## Bacteroides thetaiotaomicron BT_1625, Putative exported fucosidase

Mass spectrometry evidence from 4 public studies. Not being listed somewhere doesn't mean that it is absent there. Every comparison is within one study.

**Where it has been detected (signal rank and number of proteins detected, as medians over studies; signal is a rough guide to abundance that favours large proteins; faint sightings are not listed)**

- cultured cells	#1200 of 1800 (2 studies, 980 to 1400)

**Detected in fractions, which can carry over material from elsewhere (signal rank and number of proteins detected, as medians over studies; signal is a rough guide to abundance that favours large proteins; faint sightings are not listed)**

- cultured cells, membranes	#640 of 3200 (1 study)

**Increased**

- Bacteroides thetaiotaomicron VPI-5482 cultures in minimal medium | egg-white protein vs glucose as sole carbon source | quantified only in Egg white (n=3)
- Bacteroides thetaiotaomicron VPI-5482 cultures in minimal medium | mucin vs glucose as sole carbon source | quantified only in Mucin (n=3)
- Bacteroides thetaiotaomicron VPI-5482 cultures in minimal medium | soy protein vs glucose as sole carbon source | quantified only in Soy protein (n=3)
- Bacteroides thetaiotaomicron VPI-5482 cultures in minimal medium | yeast protein vs glucose as sole carbon source | quantified only in Yeast protein (n=3)
- whole cells of Bacteroides thetaiotaomicron VPI-5482 | rokA (glucokinase) deletion vs wild type | 1.8-fold (n=5)
- whole cells of Bacteroides thetaiotaomicron VPI-5482 | rokA deletion in ppGpp0 background vs ppGpp0 alone | 1.6-fold (n=6)

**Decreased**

- whole cells of Bacteroides thetaiotaomicron VPI-5482 | BT1221 (G6PDH) deletion vs wild type | 2.1-fold (n=6)